Title: CSA interaction partners in DDA1 knockout versus wild-type human HCT116 cells

DDA1 is a small protein that binds DDB1 and forms part of several CUL4-based ubiquitin ligases, including the CSA ligase that drives transcription-coupled repair of UV damage. Endogenously mClover-tagged CSA was pulled down with GFP-binding beads from HCT116 cells lacking DDA1, which was removed by CRISPR editing, and from cells with normal DDA1. Mock-treated and UV-irradiated samples are combined.

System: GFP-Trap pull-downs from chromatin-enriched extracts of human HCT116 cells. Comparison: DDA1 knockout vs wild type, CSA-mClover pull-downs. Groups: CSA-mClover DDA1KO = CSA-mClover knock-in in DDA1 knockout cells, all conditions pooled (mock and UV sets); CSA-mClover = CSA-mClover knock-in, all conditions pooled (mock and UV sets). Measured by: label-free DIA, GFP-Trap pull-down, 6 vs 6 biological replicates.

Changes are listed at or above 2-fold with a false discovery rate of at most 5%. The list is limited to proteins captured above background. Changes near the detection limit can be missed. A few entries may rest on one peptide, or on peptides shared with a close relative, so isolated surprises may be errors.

Of 1668 proteins compared, 5 were higher and none lower in “CSA-mClover DDA1KO” than in “CSA-mClover”.

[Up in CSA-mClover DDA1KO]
  COP9 signalosome complex subunit 6 (COPS6) [Q7L5N1]; 3.4x
  COP9 signalosome complex subunit 5 (COPS5) [Q92905]; 2.4x
  DNA excision repair protein ERCC-6 (ERCC6) [Q03468]; 2.1x
  COP9 signalosome complex subunit 4 (COPS4) [Q9BT78]; 2.1x
  Cullin-4A (CUL4A) [Q13619]; 2.1x

Loss of DDA1 leaves more COP9 signalosome subunits, CUL4A and CSB (ERCC6) bound to CSA. This fits a role for DDA1 in the turnover of the CSA ligase, which the COP9 signalosome keeps inactive.